MLS1 – Malate synthase 1 in Saccharomyces cerevisiae

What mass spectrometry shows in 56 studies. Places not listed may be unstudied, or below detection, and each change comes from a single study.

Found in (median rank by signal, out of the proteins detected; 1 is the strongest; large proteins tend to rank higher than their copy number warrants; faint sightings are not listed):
- meiotic cells — rank 17 of 2600 (1 study)
- colonies — rank 82 of 2500 (1 study)
- cultured cells — rank 320 of 2900 (42 studies, middle half 85 to 1100)
- yeast bread (Triticum aestivum with Saccharomyces cerevisiae) — rank 310 of 1400 (1 study)

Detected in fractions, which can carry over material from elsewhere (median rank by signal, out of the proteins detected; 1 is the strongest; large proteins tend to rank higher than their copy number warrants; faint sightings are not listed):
- cultured cells, mitochondria — rank 370 of 3300 (2 studies, 340 to 400)
- cultured cells, vacuoles — rank 340 of 2000 (1 study)
- cultured cells, soluble fraction — rank 620 of 2700 (1 study)

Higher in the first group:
- Saccharomyces cerevisiae cells | stationary phase vs logarithmic phase, both in YPD medium | 48x (n=2)
- Saccharomyces cerevisiae cells | UPF3 deletion vs wild type | 1.7x (n=4)
- exponentially growing Saccharomyces cerevisiae W303 cells in YEPD medium at 25 °C | ubc4 deletion vs wild type | 2.4x (n=3)
- Saccharomyces cerevisiae whole-cell lysates from liquid culture | 48 h vs 24 h of growth, wild type | 15x (n=4)
- clarified lysate of Saccharomyces cerevisiae BY4742 cells from log-phase culture | desiccated and rehydrated soluble fraction vs total lysate | 1.9x (n=3)
- Saccharomyces cerevisiae cells | ethanol vs glucose as carbon source, wild type | 1100x (n=4)
- whole cells of Saccharomyces cerevisiae strain BY4741 | oleate vs glucose as carbon source | 27x (n=4)
- haploid Saccharomyces cerevisiae cells grown in SCD medium | glucose starvation in SC medium for 20 h vs exponential growth in glucose medium | 7.2x (n=4)
- haploid Saccharomyces cerevisiae cells grown in SCD medium | prior heat shock vs no heat shock, 20 h glucose starvation | 2.5x (n=4)

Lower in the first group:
- chromatin fraction of alpha-factor G1-arrested Saccharomyces cerevisiae cells | Zeocin vs untreated, in wild-type cells | 1.8x (n=3)
- Saccharomyces cerevisiae cells | 2 h recovery vs YPE growth, wild type | 3x (n=3)
- Saccharomyces cerevisiae cells grown on synthetic minimal glucose medium for 24 h | PMR1 deletion vs wild type | 2.8x (n=3)
- Saccharomyces cerevisiae whole-cell lysates from liquid culture | Cdc48 C115S mutant vs wild type, at 24 h of growth | 4.9x (n=4)
- Saccharomyces cerevisiae W303-derived yeast cells | atg13 deletion vs wild type, both under nitrogen starvation | 6.5x (n=3)
- Saccharomyces cerevisiae W303-derived yeast cells | atg13 pho81 double deletion vs wild type, both under nitrogen starvation | 7.1x (n=3)
- haploid Saccharomyces cerevisiae cells grown in SCD medium | antimycin A vs no antimycin A, 20 h glucose starvation | 8.2x (n=4)

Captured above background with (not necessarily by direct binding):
- anti-HA pull-downs from Saccharomyces cerevisiae cell lysates | HA-PUB1 mutant N pull-down vs background control pull-down | quantified only in PUB1 mutant N (n=5)
- anti-HA pull-downs from Saccharomyces cerevisiae cells grown on ethanol | HA-Gid11 pull-down vs untagged control, cells grown on ethanol | 2.3x (n=4)

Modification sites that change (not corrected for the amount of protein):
- T157 phosphorylation (P30952): Saccharomyces cerevisiae cells grown in SD medium | 8 days of starvation vs exponential growth, both untreated | quantified only in day 8 untreated (n=3)